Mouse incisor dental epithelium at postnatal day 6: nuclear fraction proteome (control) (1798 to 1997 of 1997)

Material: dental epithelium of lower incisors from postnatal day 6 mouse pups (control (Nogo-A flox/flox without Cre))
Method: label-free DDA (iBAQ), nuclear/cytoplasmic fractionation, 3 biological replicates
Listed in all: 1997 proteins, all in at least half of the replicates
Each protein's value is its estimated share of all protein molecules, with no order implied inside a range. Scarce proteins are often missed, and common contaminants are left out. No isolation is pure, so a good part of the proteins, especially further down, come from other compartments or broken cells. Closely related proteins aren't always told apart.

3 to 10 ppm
gene name	accession	protein
Acsf2	Q8VCW8	Medium-chain acyl-CoA ligase ACSF2, mitochondrial
Aldh1a3	Q9JHW9	Retinaldehyde dehydrogenase 3
Arpc1b	Q9WV32	Actin-related protein 2/3 complex subunit 1B
Dnaja1	P63037	DnaJ homolog subfamily A member 1
Eif5b	Q05D44	Eukaryotic translation initiation factor 5B
Fbl	P35550	rRNA 2'-O-methyltransferase fibrillarin
FRRS1	Q8K385	Ferric-chelate reductase 1
Huwe1	Q7TMY8	E3 ubiquitin-protein ligase HUWE1
Inf2	Q0GNC1	Inverted formin-2
Iws1	Q8C1D8	Protein IWS1 homolog
Mindy2	Q6PDI6	Ubiquitin carboxyl-terminal hydrolase MINDY-2
Reps1	O54916	RalBP1-associated Eps domain-containing protein 1
Ruvbl2	Q9WTM5	RuvB-like 2
Srprb	P47758	Signal recognition particle receptor subunit beta
Sympk	Q80X82	Symplekin

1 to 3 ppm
gene	protein id	protein
Abce1	P61222	ATP-binding cassette sub-family E member 1
Abcf1	Q6P542	ATP-binding cassette sub-family F member 1
Add3	Q9QYB5	Gamma-adducin
Adnp	Q9Z103	Activity-dependent neuroprotector homeobox protein
Akap9	Q70FJ1	A-kinase anchor protein 9
Ap2a1	P17426	AP-2 complex subunit alpha-1
Ap3b1	Q9Z1T1	AP-3 complex subunit beta-1
Ap3d1	O54774	AP-3 complex subunit delta-1
Apoh	Q01339	Beta-2-glycoprotein 1
Asxl2	Q8BZ32	Putative Polycomb group protein ASXL2
Atp6v0d1	P51863	V-type proton ATPase subunit d 1
Atp6v1c1	Q9Z1G3	V-type proton ATPase subunit C 1
Bahcc1	Q3UHR0	BAH and coiled-coil domain-containing protein 1
Bmp2k	Q91Z96	BMP-2-inducible protein kinase
Brd3	Q8K2F0	Bromodomain-containing protein 3
Camsap2	Q8C1B1	Calmodulin-regulated spectrin-associated protein 2
Cc2d1b	Q8BRN9	Coiled-coil and C2 domain-containing protein 1B
Ccdc86	Q9JJ89	Coiled-coil domain-containing protein 86
Cdkn2aip	Q8BI72	CDKN2A-interacting protein
Cherp	Q8CGZ0	Calcium homeostasis endoplasmic reticulum protein
Cic	Q924A2	Protein capicua homolog
Col18a1	P39061	Collagen alpha-1(XVIII) chain
Cops4	O88544	COP9 signalosome complex subunit 4
Crocc	Q8CJ40	Rootletin
Csad	Q9DBE0	Cysteine sulfinic acid decarboxylase
Csde1	Q91W50	Cold shock domain-containing protein E1
Ctdp1	Q7TSG2	RNA polymerase II subunit A C-terminal domain phosphatase
Cyfip1/Cyfip2	Q7TMB8	Cytoplasmic FMR1-interacting protein 1
Dars1	Q922B2	Aspartate--tRNA ligase, cytoplasmic
Ddx6	P54823	Probable ATP-dependent RNA helicase DDX6
Dhrs7	Q9CXR1	Dehydrogenase/reductase SDR family member 7
Dkc1	Q9ESX5	H/ACA ribonucleoprotein complex subunit DKC1
Dnpep	Q9Z2W0	Aspartyl aminopeptidase
Dync1h1	Q9JHU4	Cytoplasmic dynein 1 heavy chain 1
Fam114a2	Q8VE88	Protein FAM114A2
Fap	P97321	Prolyl endopeptidase FAP
Farsa	Q8C0C7	Phenylalanine--tRNA ligase alpha subunit
Fbn1	Q61554	Fibrillin-1
Fnbp4	Q6ZQ03	Formin-binding protein 4
Fxr1	Q61584	RNA-binding protein FXR1
Fxr2	Q9WVR4	RNA-binding protein FXR2
Gda	Q9R111	Guanine deaminase
Golga4	Q91VW5	Golgin subfamily A member 4
Gphn	Q8BUV3	Gephyrin
Hmgcs1	Q8JZK9	Hydroxymethylglutaryl-CoA synthase, cytoplasmic
Hsdl2	Q2TPA8	Hydroxysteroid dehydrogenase-like protein 2
Ift81	O35594	Intraflagellar transport protein 81 homolog
Igdcc4	Q9EQS9	Immunoglobulin superfamily DCC subclass member 4
Igf1r	Q60751	Insulin-like growth factor 1 receptor
Ilk	O55222	Scaffold protein ILK
Impdh2	P24547	Inosine-5'-monophosphate dehydrogenase 2
Itga11	P61622	Integrin alpha-11
Kif1b/Kif1c/Kif1a	Q60575	Kinesin-like protein KIF1B
Kif5b	Q61768	Kinesin-1 heavy chain
Larp1	Q6ZQ58	La-related protein 1
Leo1	Q5XJE5	RNA polymerase-associated protein LEO1
Lgmn	O89017	Legumain
Limch1	Q3UH68	LIM and calponin homology domains-containing protein 1
Manba	Q8K2I4	Beta-mannosidase
Map1s	Q8C052	Microtubule-associated protein 1S
Mdc1	Q5PSV9	Mediator of DNA damage checkpoint protein 1
Micall1	Q8BGT6	MICAL-like protein 1
Mmrn2	A6H6E2	Multimerin-2
Mpdz	Q8VBX6	Multiple PDZ domain protein
Mprip	P97434	Myosin phosphatase Rho-interacting protein
Mtrex	Q9CZU3	Exosome RNA helicase MTR4
Mybbp1a	Q7TPV4	Myb-binding protein 1A
Myof	Q69ZN7	Myoferlin
Naprt	Q8CC86	Nicotinate phosphoribosyltransferase
Ncbp3	Q8BZR9	Nuclear cap-binding protein subunit 3
Ndufa9	Q9DC69	NADH dehydrogenase [ubiquinone] 1 alpha subcomplex subunit 9, mitochondrial
Ndufs1	Q91VD9	NADH-ubiquinone oxidoreductase 75 kDa subunit, mitochondrial
Nefm	P08553	Neurofilament medium polypeptide
Nmt1	O70310	Glycylpeptide N-tetradecanoyltransferase 1
Nomo1	Q6GQT9	BOS complex subunit NOMO1
Nploc4	P60670	Nuclear protein localization protein 4 homolog
Nudt2	P56380	Bis(5'-nucleosyl)-tetraphosphatase [asymmetrical]
Nudt6	Q8CH40	Nucleoside diphosphate-linked moiety X motif 6
Orc1	Q9Z1N2	Origin recognition complex subunit 1
P3h3	Q8CG70	Prolyl 3-hydroxylase 3
P3h4	Q8K2B0	Endoplasmic reticulum protein SC65
Pals2	Q9JLB0	Protein PALS2
Pccb	Q99MN9	Propionyl-CoA carboxylase beta chain, mitochondrial
Pcm1	Q9R0L6	Pericentriolar material 1 protein
Pdgfrb	P05622	Platelet-derived growth factor receptor beta
Pds5b	Q4VA53	Sister chromatid cohesion protein PDS5 homolog B
Pdxdc1	Q99K01	Pyridoxal-dependent decarboxylase domain-containing protein 1
Pitrm1	Q8K411	Presequence protease, mitochondrial
Plrg1	Q922V4	Pleiotropic regulator 1
Pofut2	Q8VHI3	GDP-fucose protein O-fucosyltransferase 2
Polr2a	P08775	DNA-directed RNA polymerase II subunit RPB1
Ppfibp1	Q8C8U0	Liprin-beta-1
Prelp	Q9JK53	Prolargin
Prpf3	Q922U1	U4/U6 small nuclear ribonucleoprotein Prp3
Prpf40a	Q9R1C7	Pre-mRNA-processing factor 40 homolog A
Prrc2b	Q7TPM1	Protein PRRC2B
Psmd5	Q8BJY1	26S proteasome non-ATPase regulatory subunit 5
Ptgis	O35074	Prostacyclin synthase
Pygb	Q8CI94	Glycogen phosphorylase, brain form
Pygm	Q9WUB3	Glycogen phosphorylase, muscle form
Rad21/Rad21l1	Q61550	Double-strand-break repair protein rad21 homolog
Rbbp6	P97868	E3 ubiquitin-protein ligase RBBP6
Rbm10	Q99KG3	RNA-binding protein 10
Rock1	P70335	Rho-associated protein kinase 1
Sart1	Q9Z315	U4/U6.U5 tri-snRNP-associated protein 1
Sart3	Q9JLI8	Spliceosome associated factor 3, U4/U6 recycling protein
Scaf1	Q5U4C3	Splicing factor, arginine/serine-rich 19
Scaf8	Q6DID3	SR-related and CTD-associated factor 8
Sec61a1/Sec61a2	P61620	Protein transport protein Sec61 subunit alpha isoform 1
Senp7	Q8BUH8	Sentrin-specific protease 7
Serinc1	Q9QZI8	Serine incorporator 1
Serpinc1	P32261	Antithrombin-III
Sh3gl1/Sh3gl2	Q62419	Endophilin-A2
Shroom2	A2ALU4	Protein Shroom2
Slc12a2	P55012	Solute carrier family 12 member 2
Slc12a7	Q9WVL3	Solute carrier family 12 member 7
Slc13a5	Q67BT3	Na(+)/citrate cotransporter
Slc25a1	Q8JZU2	Tricarboxylate transport protein, mitochondrial
Slu7	Q8BHJ9	Pre-mRNA-splicing factor SLU7
Spag9	Q58A65	C-Jun-amino-terminal kinase-interacting protein 4
Spin1	Q61142	Spindlin-1
Srgap3	Q812A2	SLIT-ROBO Rho GTPase-activating protein 3
Srp68	Q8BMA6	Signal recognition particle subunit SRP68
Sts	P50427	Steryl-sulfatase
Stt3a	P46978	Dolichyl-diphosphooligosaccharide--protein glycosyltransferase subunit STT3A
Sumf1	Q8R0F3	Formylglycine-generating enzyme
Svil	Q8K4L3	Supervillin
Sycp1	Q62209	Synaptonemal complex protein 1
Tgfbi	P82198	Transforming growth factor-beta-induced protein ig-h3
Thbs1	P35441	Thrombospondin-1
Thsd4	Q3UTY6	Thrombospondin type-1 domain-containing protein 4
Timm50	Q9D880	Mitochondrial import inner membrane translocase subunit TIM50
Tmf1	B9EKI3	TATA element modulatory factor
Top1	Q04750	DNA topoisomerase 1
Tpr	F6ZDS4	Nucleoprotein TPR
Trim33	Q99PP7	E3 ubiquitin-protein ligase TRIM33
Trip12	G5E870	E3 ubiquitin-protein ligase TRIP12
Ube3a	O08759	Ubiquitin-protein ligase E3A
Ubtf	P25976	Nucleolar transcription factor 1
Ugdh	O70475	UDP-glucose 6-dehydrogenase
Umps	P13439	Uridine 5'-monophosphate synthase
Vars1	Q9Z1Q9	Valine--tRNA ligase
Vps35	Q9EQH3	Vacuolar protein sorting-associated protein 35
Xdh	Q00519	Xanthine dehydrogenase/oxidase
Zc3h11a	Q6NZF1	Zinc finger CCCH domain-containing protein 11A
Zc3h18	Q0P678	Zinc finger CCCH domain-containing protein 18
Zc3h4	Q6ZPZ3	Zinc finger CCCH domain-containing protein 4
Zfr	O88532	Zinc finger RNA-binding protein
Znf326	O88291	DBIRD complex subunit ZNF326

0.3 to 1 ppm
gene	accession	name
Arhgef5	E9Q7D5	Rho guanine nucleotide exchange factor 5
Atxn2	O70305	Ataxin-2
Btbd8	D3YUB6	BTB/POZ domain-containing protein 8
Col5a1	O88207	Collagen alpha-1(V) chain
Coro7	Q9D2V7	Coronin-7
Cpd	O89001	Carboxypeptidase D
Dctn1	O08788	Dynactin subunit 1
Dnajc7	Q9QYI3	DnaJ homolog subfamily C member 7
Eif2b5	Q8CHW4	Translation initiation factor eIF2B subunit epsilon
Eif4g2	Q62448	Eukaryotic translation initiation factor 4 gamma 2
Eppk1	Q8R0W0	Epiplakin
Fga	E9PV24	Fibrinogen alpha chain
Hirip3	Q8BLH7	HIRA-interacting protein 3
Immt	Q8CAQ8	MICOS complex subunit Mic60
Iqgap2	Q3UQ44	Ras GTPase-activating-like protein IQGAP2
Kalrn	A2CG49	Kalirin
Lamb3	Q61087	Laminin subunit beta-3
Ltbp4	Q8K4G1	Latent-transforming growth factor beta-binding protein 4
Map2	P20357	Microtubule-associated protein 2
Myh1	Q5SX40	Myosin-1
Naalad2	Q9CZR2	N-acetylated-alpha-linked acidic dipeptidase 2
Nipbl	Q6KCD5	Nipped-B-like protein
Nr3c1	P06537	Glucocorticoid receptor
Ptpn13	Q64512	Tyrosine-protein phosphatase non-receptor type 13
Snrnp200	Q6P4T2	U5 small nuclear ribonucleoprotein 200 kDa helicase
Stab1	Q8R4Y4	Stabilin-1
Tars1	Q9D0R2	Threonine--tRNA ligase 1, cytoplasmic
Trip10	Q8CJ53	Cdc42-interacting protein 4
Ttn	A2ASS6	Titin
Vcan	Q62059	Versican core protein
Zc3h13	E9Q784	Zinc finger CCCH domain-containing protein 13
Zfhx3	Q61329	Zinc finger homeobox protein 3

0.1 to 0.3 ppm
gene name	protein id	protein
Obscn	A2AAJ9	Obscurin
Syne2	Q6ZWQ0	Nesprin-2
Ubr4	A2AN08	E3 ubiquitin-protein ligase UBR4
Usp9x	P70398	Ubiquitin carboxyl-terminal hydrolase 9X